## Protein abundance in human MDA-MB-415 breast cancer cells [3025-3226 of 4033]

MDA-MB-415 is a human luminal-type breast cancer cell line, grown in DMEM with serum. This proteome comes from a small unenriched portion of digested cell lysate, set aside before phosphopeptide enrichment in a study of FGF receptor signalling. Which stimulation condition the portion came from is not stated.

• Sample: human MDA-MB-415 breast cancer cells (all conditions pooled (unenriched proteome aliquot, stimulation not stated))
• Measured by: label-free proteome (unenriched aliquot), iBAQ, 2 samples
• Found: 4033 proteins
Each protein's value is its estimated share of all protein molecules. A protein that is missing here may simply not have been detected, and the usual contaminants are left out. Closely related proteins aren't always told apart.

| gene | protein | amount (ppm) | detected in |
| --- | --- | --- | --- |
| MFSD10 | Major facilitator superfamily domain-containing protein 10 | 8.3 | 1/2 |
| TUBB4A | Tubulin beta-4A chain | 8.3 | 2/2 |
| CD59 | CD59 glycoprotein | 8.2 | 2/2 |
| CLDN1 | Claudin-1 | 8.2 | 1/2 |
| TRMT5 | tRNA (guanine(37)-N(1))-methyltransferase | 8.2 | 2/2 |
| ISCU | Iron-sulfur cluster assembly enzyme ISCU | 8.2 | 2/2 |
| DDX47 | Probable ATP-dependent RNA helicase DDX47 | 8.2 | 2/2 |
| SLC39A6 | Zinc transporter ZIP6 | 8.1 | 2/2 |
| TBC1D23 | TBC1 domain family member 23 | 8.1 | 2/2 |
| RNASEH2C | Ribonuclease H2 subunit C | 8.1 | 1/2 |
| CTU2 | Cytoplasmic tRNA 2-thiolation protein 2 | 8.1 | 2/2 |
| CFL2 | Cofilin-2 | 8.1 | 2/2 |
| MAP9 | Microtubule-associated protein 9 | 8.1 | 2/2 |
| AFDN | Afadin | 8.1 | 2/2 |
| UFSP2 | Ufm1-specific protease 2 | 8.1 | 2/2 |
| ATPAF2 | ATP synthase mitochondrial F1 complex assembly factor 2 | 8.1 | 1/2 |
| POLA2 | DNA polymerase alpha subunit B | 8.1 | 2/2 |
| WLS | Protein wntless homolog | 8.1 | 2/2 |
| MANBA | Beta-mannosidase | 8.1 | 2/2 |
| RBM10 | RNA-binding protein 10 | 8 | 2/2 |
| HSD17B11 | Estradiol 17-beta-dehydrogenase 11 | 8 | 2/2 |
| DNM1 | Dynamin-1 | 8 | 2/2 |
| WDR13 | WD repeat-containing protein 13 | 8 | 2/2 |
| MAIP1 | m-AAA protease-interacting protein 1, mitochondrial | 8 | 2/2 |
| ATAD1 | Outer mitochondrial transmembrane helix translocase | 8 | 2/2 |
| COPG2 | Coatomer subunit gamma-2 | 8 | 2/2 |
| SCPEP1 | Retinoid-inducible serine carboxypeptidase | 7.9 | 1/2 |
| C5orf22 | UPF0489 protein C5orf22 | 7.9 | 1/2 |
| PRMT6 | Protein arginine N-methyltransferase 6 | 7.9 | 1/2 |
| CD276 | CD276 antigen | 7.9 | 2/2 |
| TMA7 | Translation machinery-associated protein 7 | 7.9 | 1/2 |
| DUS2 | tRNA-dihydrouridine(20) synthase [NAD(P)+]-like | 7.9 | 2/2 |
| COG3 | Conserved oligomeric Golgi complex subunit 3 | 7.8 | 2/2 |
| OSBPL2 | Oxysterol-binding protein-related protein 2 | 7.8 | 2/2 |
| EMC2 | ER membrane protein complex subunit 2 | 7.8 | 2/2 |
| TCEAL3/TCEAL6/TCEAL5 | Transcription elongation factor A protein-like 3 | 7.8 | 2/2 |
| COMMD7 | COMM domain-containing protein 7 | 7.8 | 2/2 |
| DHRS3 | Short-chain dehydrogenase/reductase 3 | 7.8 | 2/2 |
| METTL3 | N(6)-adenosine-methyltransferase catalytic subunit METTL3 | 7.8 | 1/2 |
| NCAPH | Condensin complex subunit 2 | 7.7 | 2/2 |
| CRNKL1 | Crooked neck-like protein 1 | 7.7 | 2/2 |
| PPP1R12A | Protein phosphatase 1 regulatory subunit 12A | 7.7 | 2/2 |
| MYO1E | Unconventional myosin-Ie | 7.7 | 2/2 |
| NCOA5 | Nuclear receptor coactivator 5 | 7.7 | 2/2 |
| FGFR4 | Fibroblast growth factor receptor 4 | 7.7 | 2/2 |
| MYO1D | Unconventional myosin-Id | 7.7 | 2/2 |
| PIGK | GPI-anchor transamidase | 7.7 | 2/2 |
| TSPO | Translocator protein | 7.6 | 2/2 |
| CSTF2 | Cleavage stimulation factor subunit 2 | 7.6 | 2/2 |
| KRAS | GTPase KRas | 7.6 | 2/2 |
| PLCD1 | 1-phosphatidylinositol 4,5-bisphosphate phosphodiesterase delta-1 | 7.6 | 2/2 |
| SIGIRR | Single Ig IL-1-related receptor | 7.6 | 2/2 |
| WASHC4 | WASH complex subunit 4 | 7.5 | 2/2 |
| PTGR3 | Prostaglandin reductase 3 | 7.5 | 2/2 |
| RBMS2 | RNA-binding motif, single-stranded-interacting protein 2 | 7.5 | 2/2 |
| XRCC1 | DNA repair protein XRCC1 | 7.5 | 2/2 |
| SYTL4 | Synaptotagmin-like protein 4 | 7.5 | 2/2 |
| FAM107B | Protein FAM107B | 7.5 | 1/2 |
| LARS2 | Leucine--tRNA ligase, mitochondrial | 7.4 | 2/2 |
| UBE4A | Ubiquitin conjugation factor E4 A | 7.4 | 2/2 |
| IGFBP5 | Insulin-like growth factor-binding protein 5 | 7.4 | 2/2 |
| LYSMD1 | LysM and putative peptidoglycan-binding domain-containing protein 1 | 7.4 | 2/2 |
| FAM98C | Protein FAM98C | 7.4 | 2/2 |
| GOLGA3 | Golgin subfamily A member 3 | 7.4 | 2/2 |
| VPS35L | VPS35 endosomal protein-sorting factor-like | 7.3 | 2/2 |
| EXOSC3 | Exosome complex component RRP40 | 7.3 | 2/2 |
| SEH1L | Nucleoporin SEH1 | 7.3 | 2/2 |
| DDX59 | Probable ATP-dependent RNA helicase DDX59 | 7.3 | 2/2 |
| ANKRD17 | Ankyrin repeat domain-containing protein 17 | 7.3 | 2/2 |
| TMEM65 | Transmembrane protein 65 | 7.3 | 2/2 |
| TMEM63A | Mechanosensitive cation channel TMEM63A | 7.2 | 2/2 |
| CCDC22 | Coiled-coil domain-containing protein 22 | 7.2 | 2/2 |
| ACIN1 | Apoptotic chromatin condensation inducer in the nucleus | 7.2 | 2/2 |
| IMPA1 | Inositol monophosphatase 1 | 7.2 | 2/2 |
| EIF4E2 | Eukaryotic translation initiation factor 4E type 2 | 7.2 | 1/2 |
| TRIM33 | E3 ubiquitin-protein ligase TRIM33 | 7.2 | 2/2 |
| DSCC1 | Sister chromatid cohesion protein DCC1 | 7.2 | 2/2 |
| ECE1 | Endothelin-converting enzyme 1 | 7.1 | 2/2 |
| AAAS | Aladin | 7.1 | 2/2 |
| LONP2 | Lon protease homolog 2, peroxisomal | 7.1 | 2/2 |
| PTPRF | Receptor-type tyrosine-protein phosphatase F | 7.1 | 2/2 |
| BCAR1 | Breast cancer anti-estrogen resistance protein 1 | 7.1 | 1/2 |
| BPNT2 | Golgi-resident adenosine 3',5'-bisphosphate 3'-phosphatase | 7.1 | 2/2 |
| THBS1 | Thrombospondin-1 | 7.1 | 2/2 |
| ARHGEF2 | Rho guanine nucleotide exchange factor 2 | 7.1 | 2/2 |
| MAGEB2 | Melanoma-associated antigen B2 | 7.1 | 2/2 |
| DPCD | Protein DPCD | 7.1 | 2/2 |
| PAK4 | Serine/threonine-protein kinase PAK 4 | 7 | 2/2 |
| PPP4R3A | Serine/threonine-protein phosphatase 4 regulatory subunit 3A | 7 | 2/2 |
| ABI2 | Abl interactor 2 | 7 | 1/2 |
| TIMM10 | Mitochondrial import inner membrane translocase subunit Tim10 | 7 | 2/2 |
| IKBKB | Inhibitor of nuclear factor kappa-B kinase subunit beta | 7 | 2/2 |
| TACC3 | Transforming acidic coiled-coil-containing protein 3 | 7 | 2/2 |
| GORASP2 | Golgi reassembly-stacking protein 2 | 7 | 2/2 |
| CCDC97 | Coiled-coil domain-containing protein 97 | 7 | 2/2 |
| TMTC3 | Protein O-mannosyl-transferase TMTC3 | 7 | 2/2 |
| CBX1 | Chromobox protein homolog 1 | 6.9 | 2/2 |
| RSRC2 | Arginine/serine-rich coiled-coil protein 2 | 6.9 | 1/2 |
| LPP | Lipoma-preferred partner | 6.9 | 1/2 |
| BNIP1 | Vesicle transport protein SEC20 | 6.9 | 1/2 |
| RAB32 | Ras-related protein Rab-32 | 6.9 | 1/2 |
| ETFDH | Electron transfer flavoprotein-ubiquinone oxidoreductase, mitochondrial | 6.9 | 2/2 |
| CDKN2AIP | CDKN2A-interacting protein | 6.9 | 2/2 |
| UPF3B | Regulator of nonsense transcripts 3B | 6.9 | 1/2 |
| IGSF3 | Immunoglobulin superfamily member 3 | 6.8 | 2/2 |
| DHX30 | ATP-dependent RNA helicase DHX30 | 6.8 | 2/2 |
| MFGE8 | Lactadherin | 6.8 | 2/2 |
| XAB2 | Pre-mRNA-splicing factor SYF1 | 6.8 | 2/2 |
| MRPS5 | Small ribosomal subunit protein uS5m | 6.8 | 2/2 |
| FHOD1 | FH1/FH2 domain-containing protein 1 | 6.8 | 2/2 |
| DGKA | Diacylglycerol kinase alpha | 6.7 | 2/2 |
| DEGS1 | Sphingolipid delta(4)-desaturase DES1 | 6.7 | 1/2 |
| ERI3 | ERI1 exoribonuclease 3 | 6.7 | 2/2 |
| STAG2 | Cohesin subunit SA-2 | 6.7 | 2/2 |
| SMAP2 | Stromal membrane-associated protein 2 | 6.7 | 2/2 |
| PEX11B | Peroxisomal membrane protein 11B | 6.7 | 2/2 |
| CDC25C | M-phase inducer phosphatase 3 | 6.7 | 2/2 |
| FLOT1 | Flotillin-1 | 6.7 | 1/2 |
| TAOK3 | Serine/threonine-protein kinase TAO3 | 6.7 | 2/2 |
| CDK7 | Cyclin-dependent kinase 7 | 6.6 | 2/2 |
| RAB20 | Ras-related protein Rab-20 | 6.6 | 2/2 |
| CPD | Carboxypeptidase D | 6.6 | 2/2 |
| PTPMT1 | Phosphatidylglycerophosphatase and protein-tyrosine phosphatase 1 | 6.6 | 2/2 |
| MRPS33 | Small ribosomal subunit protein mS33 | 6.6 | 1/2 |
| SULT2B1 | Sulfotransferase 2B1 | 6.6 | 2/2 |
| QSOX2 | Sulfhydryl oxidase 2 | 6.6 | 2/2 |
| STRIP1 | Striatin-interacting protein 1 | 6.6 | 2/2 |
| CXorf38 | Uncharacterized protein CXorf38 | 6.6 | 1/2 |
| SKIC3 | Superkiller complex protein 3 | 6.5 | 2/2 |
| KIF15 | Kinesin-like protein KIF15 | 6.5 | 1/2 |
| TATDN1 | Deoxyribonuclease TATDN1 | 6.5 | 2/2 |
| RNASET2 | Ribonuclease T2 | 6.5 | 1/2 |
| FNTB | Protein farnesyltransferase subunit beta | 6.5 | 1/2 |
| RSL1D1 | Ribosomal L1 domain-containing protein 1 | 6.5 | 2/2 |
| CNNM4 | Metal transporter CNNM4 | 6.5 | 2/2 |
| TCEAL4/TCEAL2 | Transcription elongation factor A protein-like 4 | 6.5 | 1/2 |
| MED23 | Mediator of RNA polymerase II transcription subunit 23 | 6.4 | 2/2 |
| PHYH | Phytanoyl-CoA dioxygenase, peroxisomal | 6.4 | 2/2 |
| UTRN | Utrophin | 6.4 | 2/2 |
| ARHGEF7 | Rho guanine nucleotide exchange factor 7 | 6.4 | 2/2 |
| NIBAN1 | Protein Niban 1 | 6.4 | 2/2 |
| TUBGCP3 | Gamma-tubulin complex component 3 | 6.4 | 2/2 |
| FXR2 | RNA-binding protein FXR2 | 6.4 | 2/2 |
| PRIM1 | DNA primase small subunit | 6.4 | 2/2 |
| NAT10 | RNA cytidine acetyltransferase | 6.4 | 2/2 |
| TRIM21 | E3 ubiquitin-protein ligase TRIM21 | 6.4 | 2/2 |
| USP24 | Ubiquitin carboxyl-terminal hydrolase 24 | 6.4 | 2/2 |
| DSN1 | Kinetochore-associated protein DSN1 homolog | 6.3 | 2/2 |
| LARP4 | La-related protein 4 | 6.3 | 2/2 |
| TTI2 | TELO2-interacting protein 2 | 6.3 | 2/2 |
| NEMF | Ribosome quality control complex subunit NEMF | 6.3 | 2/2 |
| RETREG2 | Reticulophagy regulator 2 | 6.3 | 1/2 |
| ATP8B1 | Phospholipid-transporting ATPase IC | 6.3 | 2/2 |
| CSNK1D | Casein kinase I isoform delta | 6.3 | 2/2 |
| ARAF | Serine/threonine-protein kinase A-Raf | 6.3 | 2/2 |
| ATXN2 | Ataxin-2 | 6.3 | 2/2 |
| RRP15 | RRP15-like protein | 6.3 | 2/2 |
| HPS6 | BLOC-2 complex member HPS6 | 6.2 | 2/2 |
| PTPN2 | Tyrosine-protein phosphatase non-receptor type 2 | 6.2 | 2/2 |
| SEPTIN5 | Septin-5 | 6.2 | 1/2 |
| AKR1D1 | Aldo-keto reductase family 1 member D1 | 6.2 | 1/2 |
| RANBP10 | Ran-binding protein 10 | 6.2 | 1/2 |
| TRIP4 | Activating signal cointegrator 1 | 6.2 | 2/2 |
| PEX19/DCAF8 | Peroxisomal biogenesis factor 19 | 6.1 | 2/2 |
| IKBKG | NF-kappa-B essential modulator | 6.1 | 2/2 |
| FAM83H | Protein FAM83H | 6.1 | 2/2 |
| NXF1 | Nuclear RNA export factor 1 | 6.1 | 2/2 |
| ECT2 | Protein ECT2 | 6.1 | 2/2 |
| HMOX1 | Heme oxygenase 1 | 6.1 | 1/2 |
| AMFR | E3 ubiquitin-protein ligase AMFR | 6 | 2/2 |
| VMP1 | Vacuole membrane protein 1 | 6 | 1/2 |
| NDST1 | Bifunctional heparan sulfate N-deacetylase/N-sulfotransferase 1 | 6 | 2/2 |
| AGRN | Agrin | 6 | 2/2 |
| MID1 | E3 ubiquitin-protein ligase Midline-1 | 6 | 1/2 |
| PDS5B | Sister chromatid cohesion protein PDS5 homolog B | 5.9 | 2/2 |
| GLMN | Glomulin | 5.9 | 2/2 |
| CLASP2 | CLIP-associating protein 2 | 5.9 | 2/2 |
| REEP3 | Receptor expression-enhancing protein 3 | 5.9 | 2/2 |
| KIAA0930 | Uncharacterized protein KIAA0930 | 5.9 | 2/2 |
| NUMA1 | Nuclear mitotic apparatus protein 1 | 5.9 | 2/2 |
| DNAJC2 | DnaJ homolog subfamily C member 2 | 5.9 | 2/2 |
| SPATS2L | SPATS2-like protein | 5.9 | 2/2 |
| POLD1 | DNA polymerase delta catalytic subunit | 5.8 | 2/2 |
| TRMT2A | tRNA (uracil-5-)-methyltransferase homolog A | 5.8 | 2/2 |
| RAP1A | Ras-related protein Rap-1A | 5.8 | 1/2 |
| ENDOD1 | Endonuclease domain-containing 1 protein | 5.8 | 2/2 |
| HELLS | Lymphoid-specific helicase | 5.8 | 2/2 |
| MAP3K7 | Mitogen-activated protein kinase kinase kinase 7 | 5.8 | 1/2 |
| MIA3 | Transport and Golgi organization protein 1 homolog | 5.8 | 2/2 |
| SPART | Spartin | 5.8 | 1/2 |
| HSPA13 | Heat shock 70 kDa protein 13 | 5.8 | 1/2 |
| NACC1 | Nucleus accumbens-associated protein 1 | 5.8 | 2/2 |
| GNL3 | Guanine nucleotide-binding protein-like 3 | 5.8 | 2/2 |
| PFDN1 | Prefoldin subunit 1 | 5.8 | 1/2 |
| XIAP | E3 ubiquitin-protein ligase XIAP | 5.7 | 2/2 |
| EXOSC2 | Exosome complex component RRP4 | 5.7 | 1/2 |
| SHC1 | SHC-transforming protein 1 | 5.7 | 2/2 |
| PI4K2B | Phosphatidylinositol 4-kinase type 2-beta | 5.7 | 2/2 |
| OSBPL3 | Oxysterol-binding protein-related protein 3 | 5.7 | 2/2 |
| LPCAT2 | Lysophosphatidylcholine acyltransferase 2 | 5.7 | 2/2 |
| STOM | Stomatin | 5.7 | 1/2 |
| PTDSS2 | Phosphatidylserine synthase 2 | 5.7 | 1/2 |